## LOC_Os03g22430, ATP-dependent Clp protease proteolytic subunit in Oryza sativa

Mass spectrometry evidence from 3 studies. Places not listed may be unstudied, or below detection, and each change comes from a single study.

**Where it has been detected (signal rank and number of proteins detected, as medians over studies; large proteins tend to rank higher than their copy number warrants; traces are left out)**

leaf | #1100 of 3800 (2 studies, 940 to 1300)
shoot (Oryza sativa with Rhizoctonia solani) | #2700 of 4300 (1 study)
shoot | #2700 of 4300 (1 study)